CCDC93 Coiled-coil domain-containing protein 93 in Macaca fascicularis

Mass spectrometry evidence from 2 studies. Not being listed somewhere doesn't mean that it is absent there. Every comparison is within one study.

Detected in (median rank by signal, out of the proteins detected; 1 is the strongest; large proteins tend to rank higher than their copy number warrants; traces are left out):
spinal cord — rank 2500 of 5200 (1 study)
liver — rank 2500 of 4300 (1 study)
cerebral cortex — rank 3400 of 5300 (1 study)